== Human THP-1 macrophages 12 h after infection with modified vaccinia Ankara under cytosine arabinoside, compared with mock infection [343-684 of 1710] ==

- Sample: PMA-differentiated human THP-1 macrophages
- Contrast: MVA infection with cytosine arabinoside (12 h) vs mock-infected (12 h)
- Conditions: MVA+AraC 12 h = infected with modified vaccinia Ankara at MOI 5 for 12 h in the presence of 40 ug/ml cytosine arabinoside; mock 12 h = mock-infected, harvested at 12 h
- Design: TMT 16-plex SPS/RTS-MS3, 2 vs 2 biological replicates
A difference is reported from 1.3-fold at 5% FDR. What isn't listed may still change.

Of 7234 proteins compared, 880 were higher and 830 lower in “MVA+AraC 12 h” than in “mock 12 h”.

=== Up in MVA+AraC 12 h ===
gene_name,factor,q
TIMP3,2.5-fold,0.04
PLEKHG4,2.5-fold,0.02
ANGPTL3,2.5-fold,0.03
FLNC,2.5-fold,0.01
GBP4,2.5-fold,0.001
STX11,2.5-fold,0.003
GM2A,2.4-fold,0.03
TBPL2,2.4-fold,0.003
GDPGP1,2.4-fold,0.002
NOCT,2.4-fold,0.002
CCN1,2.3-fold,0.01
RNPC3,2.3-fold,0.0009
HGFAC,2.2-fold,0.02
FAM162A,2.2-fold,0.04
PSMB9,2.2-fold,0.01
HERC6,2.2-fold,0.01
JUN,2.2-fold,0.001
CIT,2.2-fold,0.004
EOGT,2.2-fold,0.003
IFIH1,2.2-fold,0.01
ANXA3,2.1-fold,0.05
H1-4,2.1-fold,0.01
PSMG4,2.1-fold,0.006
CEP44,2.1-fold,0.005
TGFBI,2.1-fold,0.008
SLC4A3,2.1-fold,0.01
DHX58,2.1-fold,0.02
THBS1,2.1-fold,0.03
GCH1,2-fold,0.02
NDUFA11,2-fold,0.004
MAD2L2,2-fold,0.005
PEX16,2-fold,0.007
RRM1,2-fold,0.002
FOS,2-fold,0.001
H1-2,2-fold,0.03
SLC2A5,2-fold,0.001
DAD1,1.9-fold,0.004
ZC3HAV1,1.9-fold,0.001
C3,1.9-fold,0.03
SPRYD4,1.9-fold,0.004
TSPO,1.9-fold,0.007
GNB4,1.9-fold,0.006
ERMAP,1.9-fold,0.01
MITD1,1.8-fold,0.01
EEF1E1,1.8-fold,0.003
ANXA6,1.8-fold,0.02
NIPSNAP3B,1.8-fold,0.01
EMB,1.8-fold,0.005
AZU1,1.8-fold,0.03
CES3,1.8-fold,0.01
IGFBP5,1.8-fold,0.006
APOBEC3C,1.8-fold,0.008
FCGR1A,1.8-fold,0.03
CPS1,1.8-fold,0.02
KCNAB1,1.8-fold,0.02
IBA57,1.8-fold,0.008
ADGRL3,1.8-fold,0.007
EMP3,1.8-fold,0.008
STARD7,1.8-fold,0.004
ARL2,1.8-fold,0.004
COQ3,1.7-fold,0.008
PDK1,1.7-fold,0.01
KCNAB2,1.7-fold,0.003
COG6,1.7-fold,0.003
INSR,1.7-fold,0.002
PTX3,1.7-fold,0.01
ACOT8,1.7-fold,0.003
PRSS12,1.7-fold,0.01
MBLAC2,1.7-fold,0.03
RUSC1,1.7-fold,0.009
BCAT2,1.7-fold,0.004
PCYOX1,1.7-fold,0.006
SPN,1.7-fold,0.008
MT-CO2,1.7-fold,0.008
NADK2,1.7-fold,0.001
SNRPE,1.7-fold,0.007
COQ5,1.7-fold,0.04
ATL1,1.7-fold,0.01
ACSS3,1.7-fold,0.01
WDR70,1.7-fold,0.04
CENPU,1.7-fold,0.007
MCM7,1.7-fold,0.005
GCA,1.7-fold,0.004
ECI1,1.7-fold,0.001
CD38,1.7-fold,0.007
CRELD2,1.7-fold,0.004
ECH1,1.7-fold,0.005
MRPL19,1.7-fold,0.004
RRAS2,1.7-fold,0.01
CNPY4,1.7-fold,0.008
ANXA7,1.7-fold,0.001
ADAMTS1,1.7-fold,0.01
SLC25A13,1.7-fold,0.001
RACGAP1,1.7-fold,0.04
GGT2P,1.7-fold,0.003
BCS1L,1.6-fold,0.003
TRIO,1.6-fold,0.005
EDEM1,1.6-fold,0.01
VNN2,1.6-fold,0.04
GNAQ,1.6-fold,0.006
VPS45,1.6-fold,0.002
MRPS24,1.6-fold,0.004
ATP5F1C,1.6-fold,0.001
BST1,1.6-fold,0.003
PTPRB,1.6-fold,0.02
EFR3A,1.6-fold,0.005
H1-3,1.6-fold,0.01
MMS22L,1.6-fold,0.01
ADGRL2,1.6-fold,0.005
PPIC,1.6-fold,0.01
MRPL38,1.6-fold,0.006
EMC2,1.6-fold,0.004
OGFOD3,1.6-fold,0.02
GAS6,1.6-fold,0.02
MRPL48,1.6-fold,0.008
NIPSNAP3A,1.6-fold,0.002
NIPSNAP1,1.6-fold,0.009
H1-5,1.6-fold,0.003
SLC2A14,1.6-fold,0.02
RFC5,1.6-fold,0.007
THEM4,1.6-fold,0.004
PRSS23,1.6-fold,0.04
RRAGB,1.6-fold,0.004
DIPK2A,1.6-fold,0.01
PHB2,1.6-fold,0.002
MICAL3,1.6-fold,0.002
PCMTD1,1.6-fold,0.005
EPDR1,1.6-fold,0.006
CCL3L1,1.6-fold,0.02
GTF2B,1.6-fold,0.002
MYH10,1.6-fold,0.005
ALDH1L2,1.6-fold,0.002
TMEM106A,1.6-fold,0.009
ERO1A,1.6-fold,0.02
ITGAL,1.6-fold,0.006
MCM5,1.6-fold,0.01
BCKDHB,1.6-fold,0.004
TOR3A,1.6-fold,0.03
L2HGDH,1.6-fold,0.004
TOMM22,1.6-fold,0.007
UFSP2,1.6-fold,0.01
GANAB,1.6-fold,0.002
EXOSC9,1.6-fold,0.007
ALDH2,1.6-fold,0.01
MRPL21,1.6-fold,0.005
GGH,1.6-fold,0.01
GNB2,1.6-fold,0.009
ANXA4,1.6-fold,0.01
MMAB,1.6-fold,0.004
PTGS1,1.6-fold,0.005
AKAP7,1.6-fold,0.02
PGAM5,1.6-fold,0.009
APMAP,1.6-fold,0.003
MRPL39,1.6-fold,0.005
H2AC21,1.6-fold,0.01
MGST3,1.6-fold,0.01
ACACB,1.6-fold,0.03
GNB1,1.6-fold,0.009
PRKD3,1.6-fold,0.02
MTA3,1.6-fold,0.02
H1-6,1.6-fold,0.009
ERLEC1,1.5-fold,0.008
AAAS,1.5-fold,0.003
PCYOX1L,1.5-fold,0.003
OXCT1,1.5-fold,0.004
SLC25A10,1.5-fold,0.003
H2AZ2,1.5-fold,0.003
FOXRED1,1.5-fold,0.004
GCDH,1.5-fold,0.003
SLC44A1,1.5-fold,0.005

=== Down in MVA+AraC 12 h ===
gene_name,factor,q
RTF2,2.2-fold,0.001
ETNK1,2.2-fold,0.004
CCDC59,2.2-fold,0.003
RNF166,2.2-fold,0.01
LDLR,2.2-fold,0.007
SINHCAF,2.2-fold,0.007
FRMD8,2.2-fold,0.02
RGS3,2.2-fold,0.004
PLXNA3,2.1-fold,0.003
HMGCR,2.1-fold,0.009
POLE4,2.1-fold,0.01
CYBA,2.1-fold,0.01
RAB11FIP4,2.1-fold,0.007
RUSC2,2.1-fold,0.007
SERPINB2,2.1-fold,0.02
PHLDA3,2.1-fold,0.01
SPIN1,2.1-fold,0.005
ZKSCAN1,2.1-fold,0.02
CSNK1D,2.1-fold,0.004
CD163,2.1-fold,0.01
SLC39A14,2.1-fold,0.01
PANK3,2.1-fold,0.005
SPOP,2.1-fold,0.002
TET3,2.1-fold,0.007
SLITRK4,2.1-fold,0.006
ZER1,2.1-fold,0.003
ECM1,2.1-fold,0.01
ELF4,2-fold,0.004
KIFC3,2-fold,0.002
ETS1,2-fold,0.003
FADS2,2-fold,0.008
EIF4EBP2,2-fold,0.005
DDX56,2-fold,0.002
SENP5,2-fold,0.005
TBKBP1,2-fold,0.003
FCRLA,2-fold,0.006
POMP,2-fold,0.007
CCDC32,2-fold,0.009
PLD3,2-fold,0.003
FAT1,2-fold,0.002
LAMC1,2-fold,0.002
GNPTG,2-fold,0.007
BTBD1,2-fold,0.006
NECTIN3,2-fold,0.02
TENT2,2-fold,0.004
B4GALT1,2-fold,0.005
BIN3,2-fold,0.003
IFI30,1.9-fold,0.003
SMAP2,1.9-fold,0.0008
SIL1,1.9-fold,0.003
NES,1.9-fold,0.0007
ZNF106,1.9-fold,0.007
MAML2,1.9-fold,0.007
CEP350,1.9-fold,0.002
JUND,1.9-fold,0.006
SPATA2L,1.9-fold,0.007
ZCCHC2,1.9-fold,0.04
STAT3,1.9-fold,0.004
CTSL,1.9-fold,0.002
DDA1,1.9-fold,0.005
IGF2R,1.9-fold,0.0007
KNOP1,1.9-fold,0.01
KDM6B,1.9-fold,0.01
CCNDBP1,1.9-fold,0.008
XYLT1,1.9-fold,0.02
AGRN,1.9-fold,0.004
PAIP2,1.9-fold,0.009
MAFG,1.9-fold,0.003
UBE2W,1.9-fold,0.01
HMGXB3,1.9-fold,0.004
LRIG2,1.9-fold,0.003
TNIP2,1.9-fold,0.01
GSE1,1.9-fold,0.004
SIPA1L2,1.9-fold,0.006
DCBLD2,1.9-fold,0.02
UBXN2B,1.9-fold,0.01
EIF1B,1.9-fold,0.001
LRP12,1.9-fold,0.004
SETD5,1.9-fold,0.006
PNPLA2,1.9-fold,0.02
SLCO2B1,1.8-fold,0.008
AGT,1.8-fold,0.01
FAM20C,1.8-fold,0.03
NYNRIN,1.8-fold,0.006
CDK4,1.8-fold,0.004
MAP3K1,1.8-fold,0.003
BFAR,1.8-fold,0.02
MIER2,1.8-fold,0.006
QKI,1.8-fold,0.002
ASAH1,1.8-fold,0.001
SEC14L2,1.8-fold,0.01
RFWD3,1.8-fold,0.008
MKRN1,1.8-fold,0.006
LMO4,1.8-fold,0.01
FBLIM1,1.8-fold,0.01
MGAT4A,1.8-fold,0.006
KLHL42,1.8-fold,0.01
RAPGEF2,1.8-fold,0.01
ASXL2,1.8-fold,0.006
MEF2D,1.8-fold,0.003
NPL,1.8-fold,0.002
MGLL,1.8-fold,0.02
FNIP1,1.8-fold,0.006
PINLYP,1.8-fold,0.001
SUFU,1.8-fold,0.005
MED8,1.8-fold,0.004
LIMD2,1.8-fold,0.004
GAB2,1.8-fold,0.03
AZI2,1.8-fold,0.02
HLX,1.8-fold,0.008
MFSD2A,1.8-fold,0.04
CIZ1,1.8-fold,0.004
COL7A1,1.8-fold,0.007
MAFB,1.8-fold,0.02
UBE2B,1.8-fold,0.006
MIEN1,1.8-fold,0.02
LIPA,1.8-fold,0.008
ADAM9,1.8-fold,0.003
SNAPC3,1.8-fold,0.004
HDAC9,1.7-fold,0.004
AKAP11,1.7-fold,0.004
DUSP14,1.7-fold,0.01
HECA,1.7-fold,0.006
ARL2BP,1.7-fold,0.009
MEF2C,1.7-fold,0.007
CAPN15,1.7-fold,0.01
PER1,1.7-fold,0.004
SGMS1,1.7-fold,0.006
ABT1,1.7-fold,0.01
MAP3K11,1.7-fold,0.007
XPA,1.7-fold,0.01
RRP7A,1.7-fold,0.004
GABARAPL2,1.7-fold,0.006
NDRG2,1.7-fold,0.005
ZC3H12C,1.7-fold,0.01
ELL2,1.7-fold,0.01
C19orf53,1.7-fold,0.007
USP53,1.7-fold,0.01
IRF2,1.7-fold,0.03
CLEC11A,1.7-fold,0.01
PAPOLG,1.7-fold,0.005
NOSIP,1.7-fold,0.003
FYTTD1,1.7-fold,0.006
RPS6KC1,1.7-fold,0.01
DDX49,1.7-fold,0.004
HECTD3,1.7-fold,0.003
UTP14A,1.7-fold,0.004
SUV39H1,1.7-fold,0.02
CRIPT,1.7-fold,0.005
SLC25A33,1.7-fold,0.02
RAVER1,1.7-fold,0.001
RNF34,1.7-fold,0.005
VSIR,1.7-fold,0.01
ICAM5,1.7-fold,0.007
TNKS1BP1,1.7-fold,0.002
GTSF1,1.7-fold,0.004
STK38L,1.7-fold,0.03
PEA15,1.7-fold,0.002
SENP6,1.7-fold,0.009
PLA2G15,1.7-fold,0.002
ISG20L2,1.7-fold,0.003
RXRB,1.7-fold,0.002
DDX52,1.7-fold,0.004
TGFB3,1.7-fold,0.02
GZF1,1.7-fold,0.007
ZNF646,1.7-fold,0.03
PHLDA1,1.7-fold,0.006
WIPF1,1.7-fold,0.01
CEP57L1,1.7-fold,0.007
PARVA,1.7-fold,0.003
CHEK1,1.7-fold,0.008
CRYBB1,1.7-fold,0.004